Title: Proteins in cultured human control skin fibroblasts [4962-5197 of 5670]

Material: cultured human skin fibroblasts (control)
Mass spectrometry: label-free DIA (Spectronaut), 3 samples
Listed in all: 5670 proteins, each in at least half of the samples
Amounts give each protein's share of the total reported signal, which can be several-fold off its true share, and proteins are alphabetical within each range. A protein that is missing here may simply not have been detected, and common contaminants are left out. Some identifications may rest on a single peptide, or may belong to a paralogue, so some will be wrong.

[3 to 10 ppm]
ABCC3, ATP-binding cassette sub-family C member 3 [O15438]
ADAMTS1, A disintegrin and metalloproteinase with thrombospondin motifs 1 [Q9UHI8]
ADAMTSL1, ADAMTS-like protein 1 [Q8N6G6]
ADCY9, Adenylate cyclase type 9 [O60503]
AFTPH, Aftiphilin [Q6ULP2]
AHCYL2, Adenosylhomocysteinase 3 [Q96HN2]
ALG8, Dolichyl pyrophosphate Glc1Man9GlcNAc2 alpha-1,3-glucosyltransferase [Q9BVK2]
ALKBH3, Alpha-ketoglutarate-dependent dioxygenase alkB homolog 3 [Q96Q83]
AMOTL2, Angiomotin-like protein 2 [Q9Y2J4]
ANAPC10, Anaphase-promoting complex subunit 10 [Q9UM13]
ANKRD28, Serine/threonine-protein phosphatase 6 regulatory ankyrin repeat subunit A [O15084]
ANKRD52, Serine/threonine-protein phosphatase 6 regulatory ankyrin repeat subunit C [Q8NB46]
ARHGAP18, Rho GTPase-activating protein 18 [Q8N392]
ARHGEF28, Rho guanine nucleotide exchange factor 28 [Q8N1W1]
ARMC5, Armadillo repeat-containing protein 5 [Q96C12]
ASAP3, Arf-GAP with SH3 domain, ANK repeat and PH domain-containing protein 3 [Q8TDY4]
ASPSCR1, Tether containing UBX domain for GLUT4 [Q9BZE9]
ATF7IP, Activating transcription factor 7-interacting protein 1 [Q6VMQ6]
ATM, Serine-protein kinase ATM [Q13315]
ATP7A, Copper-transporting ATPase 1 [Q04656]
BANP, Protein BANP [Q8N9N5]
BCAM, Basal cell adhesion molecule [P50895]
BMERB1, bMERB domain-containing protein 1 [Q96MC5]
BMI1, Polycomb complex protein BMI-1 [P35226]
BMPER, BMP-binding endothelial regulator protein [Q8N8U9]
BNIP3L, BCL2/adenovirus E1B 19 kDa protein-interacting protein 3-like [O60238]
BOD1L1, Biorientation of chromosomes in cell division protein 1-like 1 [Q8NFC6]
BRD3, Bromodomain-containing protein 3 [Q15059]
BROX, BRO1 domain-containing protein BROX [Q5VW32]
BUD23, 18S rRNA (guanine-N(7))-methyltransferase [O43709]
C1D, Nuclear nucleic acid-binding protein C1D [Q13901]
C1RL, Complement C1r subcomponent-like protein [Q9NZP8]
C3orf38, Uncharacterized protein C3orf38 [Q5JPI3]
CAP1, Adenylyl cyclase-associated protein 1 [Q01518]
CCDC51, Mitochondrial potassium channel [Q96ER9]
CCDC8, Coiled-coil domain-containing protein 8 [Q9H0W5]
CCNL1, Cyclin-L1 [Q9UK58]
CDC37L1, Hsp90 co-chaperone Cdc37-like 1 [Q7L3B6]
CDYL, Chromodomain Y-like protein [Q9Y232]
CHAC2, Glutathione-specific gamma-glutamylcyclotransferase 2 [Q8WUX2]
CHCHD6, MICOS complex subunit MIC25 [Q9BRQ6]
CHPF2, Chondroitin sulfate glucuronyltransferase [Q9P2E5]
CHRM2, Muscarinic acetylcholine receptor M2 [P08172]
CIAO3, Cytosolic iron-sulfur assembly component 3 [Q9H6Q4]
CIC, Protein capicua homolog [Q96RK0]
CLSTN1, Calsyntenin-1 [O94985]
CNOT8, CCR4-NOT transcription complex subunit 8 [Q9UFF9]
COPS2, COP9 signalosome complex subunit 2 [P61201]
CRYBG3, Very large A-kinase anchor protein [Q68DQ2]
DCAF5, DDB1- and CUL4-associated factor 5 [Q96JK2]
DGKQ, Diacylglycerol kinase theta [P52824]
DNAJB5, DnaJ homolog subfamily B member 5 [O75953]
DNAJB9, DnaJ homolog subfamily B member 9 [Q9UBS3]
DNAJC30, DnaJ homolog subfamily C member 30, mitochondrial [Q96LL9]
DUS2, tRNA-dihydrouridine(20) synthase [NAD(P)+]-like [Q9NX74]
DYNC2I2, Cytoplasmic dynein 2 intermediate chain 2 [Q96EX3]
DYNC2LI1, Cytoplasmic dynein 2 light intermediate chain 1 [Q8TCX1]
EHMT2, Histone-lysine N-methyltransferase EHMT2 [Q96KQ7]
ELL, RNA polymerase II elongation factor ELL [P55199]
EPB41L5, Band 4.1-like protein 5 [Q9HCM4]
EPHB2, Ephrin type-B receptor 2 [P29323]
ERICH1, Glutamate-rich protein 1 [Q86X53]
ETV6, Transcription factor ETV6 [P41212]
F13A1, Coagulation factor XIII A chain [P00488]
F3, Tissue factor [P13726]
FADD, FAS-associated death domain protein [Q13158]
FAM20A, Pseudokinase FAM20A [Q96MK3]
FBXL12, F-box/LRR-repeat protein 12 [Q9NXK8]
FBXO6, F-box only protein 6 [Q9NRD1]
FBXW8, F-box/WD repeat-containing protein 8 [Q8N3Y1]
FCHSD2, F-BAR and double SH3 domains protein 2 [O94868]
FGGY, FGGY carbohydrate kinase domain-containing protein [Q96C11]
FKBP5, Peptidyl-prolyl cis-trans isomerase FKBP5 [Q13451]
FKRP, Ribitol 5-phosphate transferase FKRP [Q9H9S5]
FNBP1, Formin-binding protein 1 [Q96RU3]
FNBP4, Formin-binding protein 4 [Q8N3X1]
FPGS, Folylpolyglutamate synthase, mitochondrial [Q05932]
FPGT, Fucose-1-phosphate guanylyltransferase [O14772]
FZD1, Frizzled-1 [Q9UP38]
GEMIN8, Gem-associated protein 8 [Q9NWZ8]
GLRX, Glutaredoxin-1 [P35754]
GMEB2, Glucocorticoid modulatory element-binding protein 2 [Q9UKD1]
GOLGA3, Golgin subfamily A member 3 [Q08378]
GPATCH11, G patch domain-containing protein 11 [Q8N954]
GPR107, Protein GPR107 [Q5VW38]
GPR68, G-protein coupled receptor 68 [Q15743]
GRAMD1A, Protein Aster-A [Q96CP6]
GRAMD2B, GRAM domain-containing protein 2B [Q96HH9]
GRAMD4, GRAM domain-containing protein 4 [Q6IC98]
GSE1, Genetic suppressor element 1 [Q14687]
GSTM5, Glutathione S-transferase Mu 5 [P46439]
GTF3C2, General transcription factor 3C polypeptide 2 [Q8WUA4]
HCFC2, Host cell factor 2 [Q9Y5Z7]
HELZ, Probable helicase with zinc finger domain [P42694]
HIP1R, Huntingtin-interacting protein 1-related protein [O75146]
HMGN2, Non-histone chromosomal protein HMG-17 [P05204]
HSD3B7, 3 beta-hydroxysteroid dehydrogenase type 7 [Q9H2F3]
IFT56, Intraflagellar transport protein 56 [A0AVF1]
IGDCC4, Immunoglobulin superfamily DCC subclass member 4 [Q8TDY8]
IGFBP6, Insulin-like growth factor-binding protein 6 [P24592]
INTS9, Integrator complex subunit 9 [Q9NV88]
IP6K1, Inositol hexakisphosphate kinase 1 [Q92551]
ITM2C, Integral membrane protein 2C [Q9NQX7]
KAT7, Histone acetyltransferase KAT7 [O95251]
KBTBD4, Kelch repeat and BTB domain-containing protein 4 [Q9NVX7]
KBTBD6/KBTBD7, Kelch repeat and BTB domain-containing protein 6 [Q86V97]
KCNMA1, Calcium-activated potassium channel subunit alpha-1 [Q12791]
KCTD2, BTB/POZ domain-containing protein KCTD2 [Q14681]
KIAA0513, Uncharacterized protein KIAA0513 [O60268]
KLC1, Kinesin light chain 1 [Q07866]
KLHDC2, Kelch domain-containing protein 2 [Q9Y2U9]
KLHDC3, Kelch domain-containing protein 3 [Q9BQ90]
KLHL11, Kelch-like protein 11 [Q9NVR0]
LRBA, Lipopolysaccharide-responsive and beige-like anchor protein [P50851]
LRRC14, Leucine-rich repeat-containing protein 14 [Q15048]
LRRC8D, Volume-regulated anion channel subunit LRRC8D [Q7L1W4]
LZTS2, Leucine zipper putative tumor suppressor 2 [Q9BRK4]
MAN2B2, Epididymis-specific alpha-mannosidase [Q9Y2E5]
MAP4K2, Mitogen-activated protein kinase kinase kinase kinase 2 [Q12851]
MARCHF6, E3 ubiquitin-protein ligase MARCHF6 [O60337]
MBLAC1, Metallo-beta-lactamase domain-containing protein 1 [A4D2B0]
MCAT, Malonyl-CoA-acyl carrier protein transacylase, mitochondrial [Q8IVS2]
MDN1, Midasin [Q9NU22]
MED17, Mediator of RNA polymerase II transcription subunit 17 [Q9NVC6]
MED18, Mediator of RNA polymerase II transcription subunit 18 [Q9BUE0]
MEPCE, 7SK snRNA methylphosphate capping enzyme [Q7L2J0]
METTL15, 12S rRNA N(4)-cytidine methyltransferase METTL15 [A6NJ78]
MFF, Mitochondrial fission factor [Q9GZY8]
MMP2, 72 kDa type IV collagenase [P08253]
MTHFR, Methylenetetrahydrofolate reductase (NADPH) [P42898]
MYCBP, c-Myc-binding protein [Q99417]
NAA80, N-alpha-acetyltransferase 80 [Q93015]
NBEAL1, Neurobeachin-like protein 1 [Q6ZS30]
NCBP2AS2, Protein NCBP2AS2 [Q69YL0]
NECTIN2, Nectin-2 [Q92692]
NFKBIB, NF-kappa-B inhibitor beta [Q15653]
NHSL2, NHS-like protein 2 [Q5HYW2]
NME4, Nucleoside diphosphate kinase, mitochondrial [O00746]
NOP2, 28S rRNA (cytosine(4447)-C(5))-methyltransferase [P46087]
NPR2, Atrial natriuretic peptide receptor 2 [P20594]
NR2C1, Nuclear receptor subfamily 2 group C member 1 [P13056]
NUP42, Nucleoporin NUP42 [O15504]
ORMDL2, ORM1-like protein 2 [Q53FV1]
PABPC1, Polyadenylate-binding protein 1 [P11940]
PAPPA, Pappalysin-1 [Q13219]
PCF11, Pre-mRNA cleavage complex 2 protein Pcf11 [O94913]
PEX13, Peroxisomal membrane protein PEX13 [Q92968]
PHACTR4, Phosphatase and actin regulator 4 [Q8IZ21]
PHIP, PH-interacting protein [Q8WWQ0]
PIGX, GPI alpha-1,4-mannosyltransferase I, stabilizing subunit [Q8TBF5]
PIK3CB, Phosphatidylinositol 4,5-bisphosphate 3-kinase catalytic subunit beta isoform [P42338]
PITPNM1, Membrane-associated phosphatidylinositol transfer protein 1 [O00562]
PJA1, E3 ubiquitin-protein ligase Praja-1 [Q8NG27]
PJA2, E3 ubiquitin-protein ligase Praja-2 [O43164]
PLEKHG2, Pleckstrin homology domain-containing family G member 2 [Q9H7P9]
PLEKHG4, Puratrophin-1 [Q58EX7]
PLEKHM1, Pleckstrin homology domain-containing family M member 1 [Q9Y4G2]
POLD1, DNA polymerase delta catalytic subunit [P28340]
POLG2, DNA polymerase subunit gamma-2 [Q9UHN1]
POLR2K, DNA-directed RNA polymerases I, II, and III subunit RPABC4 [P53803]
PON2, Serum paraoxonase/arylesterase 2 [Q15165]
PPFIBP1, Liprin-beta-1 [Q86W92]
PPP2R3A, Serine/threonine-protein phosphatase 2A regulatory subunit B'' subunit alpha [Q06190]
PSD3, PH and SEC7 domain-containing protein 3 [Q9NYI0]
R3HDM1, R3H domain-containing protein 1 [Q15032]
RANBP3, Ran-binding protein 3 [Q9H6Z4]
RBBP6, E3 ubiquitin-protein ligase RBBP6 [Q7Z6E9]
RBPMS, RNA-binding protein with multiple splicing [Q93062]
RCC1L, RCC1-like G exchanging factor-like protein [Q96I51]
RCOR3, REST corepressor 3 [Q9P2K3]
REEP6, Receptor expression-enhancing protein 6 [Q96HR9]
RGL2, Ral guanine nucleotide dissociation stimulator-like 2 [O15211]
RHBDD3, Rhomboid domain-containing protein 3 [Q9Y3P4]
RIPK2, Receptor-interacting serine/threonine-protein kinase 2 [O43353]
RNF139, E3 ubiquitin-protein ligase RNF139 [Q8WU17]
RP9, Retinitis pigmentosa 9 protein [Q8TA86]
RPS6KB2, Ribosomal protein S6 kinase beta-2 [Q9UBS0]
RPUSD4, Pseudouridylate synthase RPUSD4, mitochondrial [Q96CM3]
RUFY3, Protein RUFY3 [Q7L099]
SAAL1, Protein SAAL1 [Q96ER3]
SAP30, Histone deacetylase complex subunit SAP30 [O75446]
SCUBE3, Signal peptide, CUB and EGF-like domain-containing protein 3 [Q8IX30]
SCYL3, Protein-associating with the carboxyl-terminal domain of ezrin [Q8IZE3]
SEMA3C, Semaphorin-3C [Q99985]
SERPINE2, Glia-derived nexin [P07093]
SERPING1, Plasma protease C1 inhibitor [P05155]
SETD1A, Histone-lysine N-methyltransferase SETD1A [O15047]
SGCE, Epsilon-sarcoglycan [O43556]
SLC16A1, Monocarboxylate transporter 1 [P53985]
SLC25A51, Mitochondrial nicotinamide adenine dinucleotide transporter SLC25A51 [Q9H1U9]
SLC5A6, Sodium-dependent multivitamin transporter [Q9Y289]
SLC7A14, Solute carrier family 7 member 14 [Q8TBB6]
SLC8A1, Sodium/calcium exchanger 1 [P32418]
SMARCAL1, SWI/SNF-related matrix-associated actin-dependent regulator of chromatin subfamily A-like protein 1 [Q9NZC9]
SNAPIN, SNARE-associated protein Snapin [O95295]
SNF8, Vacuolar-sorting protein SNF8 [Q96H20]
SNRNP27, U4/U6.U5 small nuclear ribonucleoprotein 27 kDa protein [Q8WVK2]
SOWAHC, Ankyrin repeat domain-containing protein SOWAHC [Q53LP3]
SPG11, Spatacsin [Q96JI7]
SPOUT1, 28S rRNA (uridine-N(3))-methyltransferase [Q5T280]
STC2, Stanniocalcin-2 [O76061]
STEAP1, STEAP1 protein [Q9UHE8]
STX17, Syntaxin-17 [P56962]
SUFU, Suppressor of fused homolog [Q9UMX1]
SUMO2, Small ubiquitin-related modifier 2 [P61956]
SUPT7L, STAGA complex 65 subunit gamma [O94864]
SVEP1, Sushi, von Willebrand factor type A, EGF and pentraxin domain-containing protein 1 [Q4LDE5]
TAF5, Transcription initiation factor TFIID subunit 5 [Q15542]
TAF7, Transcription initiation factor TFIID subunit 7 [Q15545]
TASOR, Protein TASOR [Q9UK61]
TCEA3, Transcription elongation factor A protein 3 [O75764]
TENM3, Teneurin-3 [Q9P273]
TFB2M, Dimethyladenosine transferase 2, mitochondrial [Q9H5Q4]
TGOLN2, Trans-Golgi network integral membrane protein 2 [O43493]
TIMM13, Mitochondrial import inner membrane translocase subunit Tim13 [Q9Y5L4]
TK1, Thymidine kinase, cytosolic [P04183]
TNFAIP8L3, Tumor necrosis factor alpha-induced protein 8-like protein 3 [Q5GJ75]
TPRN, Taperin [Q4KMQ1]
TRAF6, TNF receptor-associated factor 6 [Q9Y4K3]
TRAPPC6B, Trafficking protein particle complex subunit 6B [Q86SZ2]
TRAPPC8, Trafficking protein particle complex subunit 8 [Q9Y2L5]
TRIM27, Zinc finger protein RFP [P14373]
TSPAN5, Tetraspanin-5 [P62079]
UBE4B, Ubiquitin conjugation factor E4 B [O95155]
UBIAD1, UbiA prenyltransferase domain-containing protein 1 [Q9Y5Z9]
UHRF1, E3 ubiquitin-protein ligase UHRF1 [Q96T88]
UNC93B1, Protein unc-93 homolog B1 [Q9H1C4]
UNK, RING finger protein unkempt homolog [Q9C0B0]
USP40, Ubiquitin carboxyl-terminal hydrolase 40 [Q9NVE5]
UTP11, Probable U3 small nucleolar RNA-associated protein 11 [Q9Y3A2]
UTRN, Utrophin [P46939]
VDR, Vitamin D3 receptor [P11473]
WDR44, WD repeat-containing protein 44 [Q5JSH3]
XYLT2, Xylosyltransferase 2 [Q9H1B5]
YIPF1, Protein YIPF1 [Q9Y548]
ZC3H13, Zinc finger CCCH domain-containing protein 13 [Q5T200]